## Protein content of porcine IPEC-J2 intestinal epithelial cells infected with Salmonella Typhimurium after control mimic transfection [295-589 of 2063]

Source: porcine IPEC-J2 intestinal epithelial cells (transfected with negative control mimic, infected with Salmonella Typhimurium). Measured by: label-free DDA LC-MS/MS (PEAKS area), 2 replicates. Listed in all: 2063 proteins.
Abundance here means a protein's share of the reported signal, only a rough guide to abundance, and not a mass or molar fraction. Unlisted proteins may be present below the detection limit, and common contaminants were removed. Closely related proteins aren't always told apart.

Y-box binding protein 1 (YBX1) [A0A5G2QVX8]: 0.053%; DEAD box protein 5 (DDX5) [A0A287BLH5]: 0.053%; Macrophage migration inhibitory factor (MIF) [P80928]: 0.053%; Citrate synthase, mitochondrial (CS) [P00889]: 0.052%; Proteasome subunit alpha type (PSMA4) [A0A5G2R1I2]: 0.052%; NSFL1 cofactor p47 (NSFL1C) [F1S880]: 0.052%; Dihydrolipoyllysine-residue succinyltransferase component of 2-oxoglutarate dehydrogenase complex, mitochondrial (DLST) [Q9N0F1]: 0.052%; Serine/threonine-protein phosphatase 2A 65 kDa regulatory subunit A alpha isoform (PPP2R1A) [P54612]: 0.052%; ATP synthase subunit b (ATP5PB) [A0A286ZYM6]: 0.052%; Eukaryotic translation initiation factor 3 subunit B (EIF3B) [M3TYC1]: 0.052%; Proteasome subunit alpha type-5 (PSMA5) [F2Z5K2]: 0.051%; F-actin-capping protein subunit beta (CAPZB) [A0A288CG52]: 0.051%; Transportin 1 (TNPO1) [A0A287ATU4]: 0.051%; Isocitrate dehydrogenase (IDH3A) [A0A286ZQY6]: 0.051%; Large ribosomal subunit protein eL31 (RPL31) [P62901]: 0.051%.
Mitochondrial glutamate carrier 1 isoform X1 (SLC25A22) [F1RYY8]: 0.051%; Large ribosomal subunit protein eL22 (RPL22) [P67985]: 0.05%; Glucosidase 2 subunit beta (PRKCSH) [A0A287B9A6]: 0.05%; Proteasome 26S subunit ATPase 6 (PSMC6) [A0A286ZXG4]: 0.05%; Calcium-activated neutral proteinase small subunit (CAPNS1) [A0A5S6GT88]: 0.05%; Sciellin (SCEL) [F1RP76]: 0.049%; TPD52 like 2 (TPD52L2) [A0A287B1X5]: 0.049%; 26S proteasome non-ATPase regulatory subunit 1 (PSMD1) [F1SMW9]: 0.049%; Aminoacyl tRNA synthetase complex interacting multifunctional protein 1 (AIMP1) [A0A287AKA2]: 0.049%; Proteasome subunit alpha type (PRORP) [F2Z5N0]: 0.049%; Peroxiredoxin 3 (PRDX3) [F1S418]: 0.049%; Pyruvate dehydrogenase E1 component subunit beta (PDHB) [A0A5G2QSU5]: 0.048%; C-1-tetrahydrofolate synthase cytoplasmic (MTHFD1) [F1SA74]: 0.048%; Dolichyl-diphosphooligosaccharide--protein glycosyltransferase subunit 2 (RPN2) [I3LRG0]: 0.048%; Delta-1-pyrroline-5-carboxylate synthase (ALDH18A1) [F1SC47]: 0.048%.
Major vault protein (MVP) [I3LQ79]: 0.047%; Proteasome subunit beta (PSMB1) [A0A287BPP9]: 0.047%; 60S ribosomal protein L27a (RPL27A) [F1RGC0]: 0.047%; FUS RNA binding protein (FUS) [K7GSY7]: 0.047%; F-actin-capping protein subunit alpha (CAPZA1) [A0A5K1UD05]: 0.047%; LRRcap domain-containing protein (NANS) [A0A287A8X8]: 0.047%; DNA helicase (MCM3) [I3L7E5]: 0.046%; Histone H2B (H1-3) [A0A5G2QML3]: 0.046%; DNA helicase (MCM4) [F1RSE7]: 0.046%; Coronin (CORO1C) [I3L920]: 0.046%; Exportin 1 (XPO1) [A0A286ZTK1]: 0.046%; Nucleosome assembly protein 1 like 4 (NAP1L4) [A0A287AEQ6]: 0.046%; Annexin (ANXA11) [F1S2E2]: 0.045%; Importin-7 (IPO7) [I3LDM3]: 0.045%; Fumarate hydratase mitochondrial (FH) [A0A5S8M9X9]: 0.045%.
Large ribosomal subunit protein eL27 (RPL27) [A1XQU5]: 0.045%; Hexokinase (HK1) [A0A5G2R9N0]: 0.045%; DNA helicase (MCM5) [A0A5G2QHF3]: 0.045%; Glucose-6-phosphate isomerase (GPI) [P08059]: 0.044%; UPF1 RNA helicase and ATPase (UPF1) [A0A286ZYJ8]: 0.044%; G protein-coupled receptor class C group 5 member A (GPRC5A) [A0A287BNF5]: 0.044%; 60S ribosomal protein L13a (RPL13A) [A0A287B929]: 0.044%; Uncharacterized protein (RRAS2) [A0A5G2QI85]: 0.044%; Macrophage-capping protein (CAPG) [F1SVB0]: 0.044%; DNA replication licensing factor MCM2 (MCM2) [A0A287AD55]: 0.044%; Membrane-associated progesterone receptor component 1 (PGRMC1) [A0A5S6GB93]: 0.043%; Serine-threonine kinase receptor-associated protein (STRAP) [A0A480YLE4]: 0.043%; Coronin (CORO1B) [F1RUX1]: 0.043%; Dolichyl-diphosphooligosaccharide--protein glycosyltransferase 48 kDa subunit (DDOST) [A0A287AGM8]: 0.042%; AAA domain-containing protein (PSMC3) [A0A5G2Q9I2]: 0.042%.
ELAV-like protein (ELAVL1) [D3K5N7]: 0.042%; Proteasome subunit alpha type (PSMA7) [A0A287AT18]: 0.042%; ATP synthase subunit d mitochondrial (ATP5PD) [A0A287B0C3]: 0.042%; 6-phosphogluconate dehydrogenase decarboxylating (PGD) [F1RIF8]: 0.041%; Uncharacterized protein (ACOT4) [A0A286ZVQ0]: 0.041%; Heterogeneous nuclear ribonucleoprotein U like 2 (HNRNPUL2) [I3LUR1]: 0.041%; Oligoribonuclease mitochondrial (REXO2) [A0A480TPG6]: 0.041%; Vimentin (VIM) [P02543]: 0.04%; PDZ and LIM domain 5 (PDLIM5) [A0A287A1G4]: 0.04%; Keratin 8 (KRT8) [A0A287A8E9]: 0.04%; RNA helicase (DHX15) [F1S5A8]: 0.04%; Glutathione synthetase (GSS) [A0A286ZRS0]: 0.04%; Histidine triad nucleotide binding protein 1 (HINT1) [F1RKI3]: 0.04%; Synaptic vesicle membrane protein VAT-1 homolog (VAT1) [I3L9V2]: 0.039%; ADP/ATP translocase (SLC25A6) [A0A287AVQ0]: 0.039%.
Acetyl-CoA carboxylase 1 (ACACA) [A0A5K1VTY3]: 0.039%; RNA-splicing ligase RtcB homolog (RTCB) [F2Z5V0]: 0.039%; Vacuolar proton pump subunit B (ATP6V1B2) [F1RMZ8]: 0.039%; T-complex protein 1 subunit eta (CCT7) [A0A5G2RAV7]: 0.039%; Leucine zipper-EF-hand-containing transmembrane protein 1 (LETM1) [K7GSE0]: 0.039%; 40S ribosomal protein S15a (RPS15A) [A0A287ADE6]: 0.039%; Ribosomal L1 domain containing 1 (RSL1D1) [A0A481ARY0]: 0.039%; Non-specific serine/threonine protein kinase (PAK2) [F1SQW0]: 0.038%; Cellular communication network factor 1 (CCN1) [A0A5G2QS80]: 0.038%; Large ribosomal subunit protein uL29 (RPL35) [Q29361]: 0.038%; NOL1/NOP2/Sun domain family member 2 (NSUN2) [A0A5G2QSP5]: 0.038%; S-formylglutathione hydrolase (ESD) [Q9GJT2]: 0.038%; Calcyclin-binding protein (CACYBP) [F1S710]: 0.038%; Aspartate aminotransferase, cytoplasmic (GOT1) [P00503]: 0.038%; Integrin subunit alpha 6 (ITGA6) [K7GT68]: 0.037%.
NADH-ubiquinone oxidoreductase 75 kDa subunit mitochondrial (NDUFS1) [F1SHD7]: 0.037%; Electron transfer flavoprotein subunit alpha (ETFA) [A0A287A4T2]: 0.037%; Calcium uniporter protein (MCU) [A0A286ZJJ4]: 0.037%; Uncharacterized protein (RBM3) [I3L5X7]: 0.036%; Nuclear autoantigenic sperm protein (NASP) [I3LRP1]: 0.036%; Tubulin beta chain (TUBB4A) [F2Z5K5]: 0.036%; NOP56 ribonucleoprotein (NOP56) [F1S895]: 0.036%; Cytochrome c oxidase subunit 4 (COX4I1) [I3LER5]: 0.036%; Small ribosomal subunit protein eS26 (RPS26) [P49171]: 0.036%; 60S ribosomal protein L11 (RPL11) [A0A286ZRK7]: 0.036%; Tyrosine--tRNA ligase (YARS1) [I3L804]: 0.036%; Tubulin tyrosine ligase like 12 (TTLL12) [A0A5G2QLE8]: 0.036%; Sarcoplasmic/endoplasmic reticulum calcium ATPase 2 (ATP2A2) [P11607]: 0.036%; Annexin (ANXA4) [A0A287B583]: 0.036%; Thimet oligopeptidase (THOP1) [A0A5G2R9X5]: 0.036%.
Trifunctional purine biosynthetic protein adenosine-3 (GART) [I3LP37]: 0.035%; Eukaryotic translation initiation factor 4 gamma 2 (EIF4G2) [F1S6V4]: 0.035%; 60S ribosomal protein L38 (RPL38) [A0A287AE36]: 0.035%; Acyl-CoA synthetase long chain family member 1 (ACSL1) [A0A287BM44]: 0.035%; RNA helicase (DDX17) [A0A286ZLI8]: 0.035%; Ribosome binding protein 1 (RRBP1) [A0A287BPI2]: 0.034%; 26S proteasome AAA-ATPase subunit RPT1 (PSMC2) [F1SB53]: 0.034%; Serine/arginine-rich splicing factor 2 (SRSF2) [Q06A98]: 0.034%; Adenylate kinase 2 mitochondrial (AK2) [A0A5G2QNB5]: 0.034%; Paraspeckle component 1 (PSPC1) [F1RN28]: 0.034%; ATP-dependent RNA helicase DDX1 (DDX1) [F1SCS1]: 0.034%; Platelet activating factor acetylhydrolase 1b catalytic subunit 2 (PAFAH1B2) [A0A287ALL0]: 0.034%; Membrane cofactor protein (CD46) [A0A287AH22]: 0.034%; Splicing factor 3B subunit 2 (SF3B2) [F1RU38]: 0.033%; Myosin light polypeptide 6 (MYL6) [P60662]: 0.033%.
Superoxide dismutase [Cu-Zn] (SOD1) [P04178]: 0.033%; Isocitrate dehydrogenase (IDH1) [I3LDC7]: 0.033%; RNA binding motif protein 14 (RBM14) [A0A287B401]: 0.033%; Protein-synthesizing GTPase (EIF2S3) [I3LUM9]: 0.033%; Serpin family B member 6 (SERPINB6) [A0A286ZRF3]: 0.032%; Epithelial cell adhesion molecule (TACSTD1) [Q75QW1]: 0.032%; Succinate--CoA ligase (SUCLG2) [A0A286ZWJ9]: 0.032%; Dipeptidyl peptidase 3 (DPP3) [I3LGH6]: 0.032%; RuvB-like helicase (RUVBL1) [F1SPF6]: 0.032%; Cullin associated and neddylation dissociated 1 (CAND1) [A0A5G2RAC7]: 0.032%; CD70 antigen (CD70) [Q3ZDR4]: 0.032%; Maillard deglycase (PARK7) [Q0R678]: 0.031%; Lysine--tRNA ligase (KARS1) [F1S458]: 0.031%; RNA-binding motif protein X chromosome isoform 1 (RBMX) [F1RQ90]: 0.031%; Serine and arginine rich splicing factor 7 (SRSF7) [A0A287ASZ5]: 0.031%.
Inosine-5'-monophosphate dehydrogenase (QRICH1) [A0A287B6A4]: 0.031%; Eukaryotic translation initiation factor 3 subunit I (EIF3I) [F1SV90]: 0.031%; Peptidase_M24 domain-containing protein (PA2G4) [A0A286ZYQ6]: 0.031%; Uncharacterized protein (MTCH2) [A0A286ZU97]: 0.031%; 40S ribosomal protein S15 (RPS15) [A0A287AMU5]: 0.031%; 60S ribosomal protein L17 (RPL17-C18orf32) [I3LT81]: 0.031%; Glutathione reductase (GSR) [F1RX66]: 0.031%; 60 kDa poly(U)-binding-splicing factor (PUF60) [I3LVL9]: 0.03%; Ribosomal protein S6 kinase (RPS6KA3) [A0A287A3K5]: 0.03%; 4-trimethylaminobutyraldehyde dehydrogenase (ALDH9A1) [F1S232]: 0.03%; Complement component 1 Q subcomponent-binding protein mitochondrial (C1QBP) [A0A0D5BWD2]: 0.03%; Myosin IC (MYO1C) [A0A5G2QUQ1]: 0.03%; Glutaredoxin-1 (GLRX) [P12309]: 0.03%; Serine hydroxymethyltransferase (SHMT2) [A0A5G2R9A2]: 0.03%; Zyxin (ZYX) [F1SRU2]: 0.03%.
Splicing factor 3B subunit 3 (SF3B3) [A0A286ZVS0]: 0.029%; 116 kDa U5 small nuclear ribonucleoprotein component (EFTUD2) [F1RQZ9]: 0.029%; Myosin IB (MYO1B) [A0A287BFH0]: 0.029%; Hsp90 chaperone protein kinase-targeting subunit (CDC37) [Q684M6]: 0.029%; cAMP-dependent protein kinase type II-alpha regulatory subunit (PRKAR2A) [A0A287AEK2]: 0.029%; Cell cycle and apoptosis regulator 2 (CCAR2) [F1RMA3]: 0.028%; Osteoclast-stimulating factor 1 (OSTF1) [Q8MJ49]: 0.028%; DNA helicase (MCM6) [M3TYJ4]: 0.028%; Peptidylprolyl isomerase (FKBP4) [A0A5G2QVN7]: 0.028%; S-adenosylmethionine synthase (MAT2A) [I3LJR6]: 0.028%; 26S protease regulatory subunit 4 (PSMC1) [F2Z5J1]: 0.028%; 40S ribosomal protein S27a (RPS27A) [A0A287AZA7]: 0.028%; Protein kinase domain-containing protein (CSNK2A1) [A0A5G2R4G4]: 0.028%; Aspartate--tRNA ligase cytoplasmic (DARS1) [A0A286ZYS2]: 0.027%; DNA-(apurinic or apyrimidinic site) endonuclease (APEX1) [A0A287BTC2]: 0.027%.
Dynactin subunit 2 (DCTN2) [F1SL58]: 0.027%; Splicing factor 3a subunit 1 (SF3A1) [F1RFD3]: 0.027%; Eukaryotic translation initiation factor 3 subunit C (LOC110260088) [A0A286ZP85]: 0.027%; Fatty acid-binding protein, heart (FABP3) [O02772]: 0.027%; Ras-related protein Rab-1A (RAB1A) [F2Z5U4]: 0.027%; Chromosome 9 C11orf54 homolog (C9H11orf54) [F1STK8]: 0.027%; Rac family small GTPase 1 (RAC1) [A0A287B4G4]: 0.027%; Yes1 associated transcriptional regulator (YAP1) [A0A286ZNK4]: 0.027%; Cysteine and glycine rich protein 1 (CSRP1) [I3LL97]: 0.027%; Hydroxysteroid 17-beta dehydrogenase 4 (HSD17B4) [I3LEF8]: 0.026%; 60S ribosomal protein L9 (A0A287AW71): 0.026%; Lectin mannose binding 2 (LMAN2) [F1S3D5]: 0.026%; RNA binding motif protein 39 (RBM39) [F2Z5I2]: 0.026%; L3MBTL1 [Q06AA0]: 0.026%; 26S proteasome AAA-ATPase subunit RPT3 (PSMC4) [A0A287B4P8]: 0.026%.
Pre-mRNA-processing factor 19 (PRPF19) [B2CCY7]: 0.026%; Glucose-6-phosphate 1-dehydrogenase (G6PD) [A0A287BSL9]: 0.026%; TRASH domain-containing protein (RPL24) [F2Z5Q2]: 0.026%; Eukaryotic translation initiation factor 3 subunit D (EIF3D) [F1SKJ5]: 0.026%; Hydroxyacyl-coenzyme A dehydrogenase, mitochondrial (HADH) [P00348]: 0.026%; Eukaryotic peptide chain release factor subunit 1 (ETF1) [F2Z505]: 0.026%; 60S acidic ribosomal protein P1 (RPLP1) [F1SIT7]: 0.026%; Ubiquitin conjugating enzyme E2 V1 (UBE2V1) [I3LFW6]: 0.026%; U1 small nuclear ribonucleoprotein A (SNRPA) [Q06AA4]: 0.026%; NADPH--cytochrome P450 reductase (POR) [A0A286ZXA3]: 0.025%; NPC intracellular cholesterol transporter 1 (NPC1) [F1SBB5]: 0.025%; B-cell receptor-associated protein (BCAP31) [F1S2A8]: 0.025%; Proteasome subunit beta (PSMB6) [F1RFV5]: 0.025%; Eukaryotic translation initiation factor 2A (EIF2A) [A0A287AUH4]: 0.025%; UDP-glucose 4-epimerase (GALE) [A0A480P9F6]: 0.025%.
Sorting nexin-2 (SNX2) [I3LS12]: 0.025%; Heterogeneous nuclear ribonucleoprotein D-like isoform a (HNRNPDL) [A0A286ZYE7]: 0.025%; Large ribosomal subunit protein eL32 (RPL32) [Q6QAT0]: 0.024%; Large ribosomal subunit protein eL34 (RPL34) [Q29223]: 0.024%; Asparagine--tRNA ligase (NARS1) [F1S1X3]: 0.024%; Ribosomal protein L15 (RPL15) [A0A286ZL65]: 0.024%; Proteasome subunit beta (PSMB3) [A0A286ZN52]: 0.024%; Sodium/potassium-transporting ATPase subunit beta (ATP1B1) [A0A5S6HMA0]: 0.024%; 60S ribosomal protein L28 (RPL28) [A0A287AJT7]: 0.024%; Twinfilin actin binding protein 1 (TWF1) [F1SGZ8]: 0.024%; SRP receptor subunit alpha (SRPRA) [K9IVR5]: 0.024%; Heparin binding growth factor (HDGF) [F1RHJ2]: 0.024%; 2-iminobutanoate/2-iminopropanoate deaminase (RIDA) [A0A286ZNH3]: 0.024%; S-methyl-5'-thioadenosine phosphorylase (MTAP) [F1SNK3]: 0.024%; Transmembrane emp24 domain-containing protein 9 (TMED9) [F1S3E0]: 0.024%.
TPR_REGION domain-containing protein (ST13) [A0A287B8B1]: 0.024%; Acyl-CoA dehydrogenase very long chain (ACADVL) [F1ST43]: 0.024%; Alpha-1 4 glucan phosphorylase (PYGM) [A0A287B6I2]: 0.023%; Protogenin isoform X1 (SNRNP200) [K9J4V0]: 0.023%; Adenylate kinase 4 mitochondrial (AK4) [B1NI70]: 0.023%; Heterogeneous nuclear ribonucleoprotein M (HNRNPM) [A0A287BL93]: 0.023%; Adipocyte plasma membrane-associated protein (APMAP) [A0A287A6K7]: 0.023%; Coatomer subunit epsilon (COPE) [F1S7E1]: 0.023%; Ras homolog family member A (RHOA) [I3LVS7]: 0.023%; 3-ketoacyl-CoA thiolase peroxisomal isoform X1 (ACAA1) [A0A480UJ69]: 0.023%; Procollagen-lysine 5-dioxygenase (PLOD3) [I3LA84]: 0.023%; Pyridoxal-dependent decarboxylase domain-containing protein 1 (PDXDC1) [A0A287B2K7]: 0.023%; Leucine rich repeat containing 59 (LRRC59) [I3L9M7]: 0.023%; Proteasome activator complex subunit 3 (PSME3) [P61291]: 0.023%; Splicing factor 3B subunit 1 isoform 1 (SF3B1) [A0A286ZHW0]: 0.022%.
CCHC-type zinc finger nucleic acid binding protein (CNBP) [A0A287B975]: 0.022%; Stomatin like 2 (STOML2) [A0A286ZSD7]: 0.022%; Eukaryotic translation initiation factor 3 subunit M (EIF3M) [F1SGR0]: 0.022%; Myosin IE (MYO1E) [A0A287BEA3]: 0.022%; Eukaryotic peptide chain release factor GTP-binding subunit ERF3A isoform 1 (GSPT1) [I3LNK5]: 0.022%; Four and a half LIM domains 2 (FHL2) [A0A287AH53]: 0.022%; Carboxypeptidase D (CPD) [F1RN68]: 0.022%; General vesicular transport factor p115 (USO1) [A0A5G2QB74]: 0.022%; Uncharacterized protein (RANBP2) [F1SU29]: 0.022%; Signal sequence receptor subunit delta (SSR4) [A0A5G2R7N1]: 0.022%; X-prolyl aminopeptidase (Aminopeptidase P) 1 soluble (XPNPEP1) [K9IVF7]: 0.022%; Protein transport protein SEC23 (SEC23A) [F1SHL3]: 0.022%; CAP-Gly domain containing linker protein 1 (CLIP1) [A0A287BD91]: 0.022%; Reticulon (RTN4) [A0A287B5Q4]: 0.022%; Heterogeneous nuclear ribonucleoprotein D (HNRNPD) [A0A480M1B4]: 0.022%.
Proteasome subunit beta (PSMB4) [A0A287B088]: 0.022%; Hydroxysteroid 17-beta dehydrogenase 12 (HSD17B12) [I3LJY8]: 0.022%; Cell division cycle 2 (CDK1) [C0SW08]: 0.022%; Actin-related protein 2/3 complex subunit 3 (ARPC3) [A0A287ALZ4]: 0.022%; Nuclear distribution protein C homolog (NUDC) [A0A287B8R2]: 0.022%; Acyl-CoA synthetase long chain family member 3 (ACSL3) [A0A287B8R8]: 0.022%; Calponin (CNN3) [A0A5G2QAL2]: 0.021%; Ras-related protein Rab-14 (RAB14) [Q52NJ6]: 0.021%; Y-box binding protein 3 (YBX3) [F1SQ46]: 0.021%; Importin subunit alpha (KPNA2) [I3LS70]: 0.021%; ATP synthase F1 subunit delta (ATP5F1D) [A0A286ZYL7]: 0.021%; Cysteine and histidine-rich domain-containing protein 1 (CHORDC1) [A9YUB1]: 0.021%; PDGFA associated protein 1 (PDAP1) [A0A287BQ14]: 0.021%; SEC24 homolog C COPII coat complex component (SEC24C) [A0A286ZQ28]: 0.021%; Acidic leucine-rich nuclear phosphoprotein 32 family member A (ANP32A) [F1SIV3]: 0.021%.
NOP58 ribonucleoprotein (NOP58) [I3LDD2]: 0.021%; Eukaryotic translation initiation factor 3 subunit L (EIF3L) [A0A287BK74]: 0.021%; Protein transport protein SEC23 (SEC23B) [F1SBH2]: 0.021%; Thy-1 antigen (THY1) [B9ZSM8]: 0.021%; Glycylpeptide N-tetradecanoyltransferase (NMT1) [F1RR06]: 0.021%; 26S proteasome non-ATPase regulatory subunit 3 (PSMD3) [F1RXA7]: 0.021%; Mesencephalic astrocyte derived neurotrophic factor (MANF) [A0A287A2R1]: 0.021%; Destrin (DSTN) [P60982]: 0.021%; Flap endonuclease 1 (FEN1) [F1RKS3]: 0.021%; VAMP associated protein A (VAPA) [A0A287AC42]: 0.02%; Phosphoglucomutase 5 (PGM5) [F1SJE6]: 0.02%; Nucleoside diphosphate kinase (NME1) [A0A287AS29]: 0.02%; Programmed cell death 6 (PDCD6) [A0A287AKU6]: 0.02%; Uncharacterized protein (INF2) [A0A286ZUJ0]: 0.02%; RuvB-like helicase (RUVBL2) [A0A481C216]: 0.02%.
Hydroxysteroid 17-beta dehydrogenase 10 (HSD17B10) [K7GP28]: 0.02%; StAR related lipid transfer domain containing 10 (STARD10) [A0A287A5S1]: 0.02%; Glycosyltransferase 25 domain containing 1 (COLGALT1) [A0A287AXP9]: 0.02%; Aminoacyl tRNA synthase complex-interacting multifunctional protein 2 (AIMP2) [F1RFM7]: 0.02%; Serine/threonine-protein phosphatase (PPP1CA) [Q2EHH8]: 0.019%; DNA damage-binding protein 1 (DDB1) [F1RIE2]: 0.019%; Cytochrome c oxidase subunit 5B, mitochondrial (COX5B) [Q5S3G4]: 0.019%; Lectin mannose binding 1 (LMAN1) [F1SMS8]: 0.019%; Signal sequence receptor subunit alpha (SSR1) [A0A5G2QP96]: 0.019%; Nucleophosmin/nucleoplasmin 3 (NPM3) [F1S8T7]: 0.019%; Activated RNA polymerase II transcriptional coactivator p15 (SUB1) [A0A287AUW4]: 0.019%; 26S proteasome regulatory subunit 8 (PSMC5) [P62197]: 0.019%; Biliverdin reductase B (BLVRB) [I3LQH7]: 0.019%; CTP synthase (CTPS1) [A0A287B3Y5]: 0.019%; Thioredoxin like 1 (TXNL1) [A0A287BP50]: 0.019%.
Eukaryotic translation initiation factor 4B isoform 1 (EIF4B) [A0A287AT83]: 0.019%; N-alpha-acetyltransferase 15 NatA auxiliary subunit (NAA15) [A0A480RVE3]: 0.019%; Fibrillarin (FBL) [I3L5T3]: 0.019%; Purine nucleoside phosphorylase (PNP) [F1S8H8]: 0.019%; ATP-dependent 6-phosphofructokinase (PFKL) [A0A286ZZL7]: 0.019%; Serine/threonine-protein phosphatase 2A 65 kDa regulatory subunit A beta isoform (PPP2R1B) [P54613]: 0.019%; U2 snRNP auxiliary factor large subunit (U2AF2) [A0A481APG3]: 0.019%; Uncharacterized protein (SET) [A0A5G2QBC5]: 0.019%; G protein subunit alpha i2 (GNAI2) [Q06AS6]: 0.019%; Thioredoxin domain containing 5 (TXNDC5) [A0A287ARZ1]: 0.019%.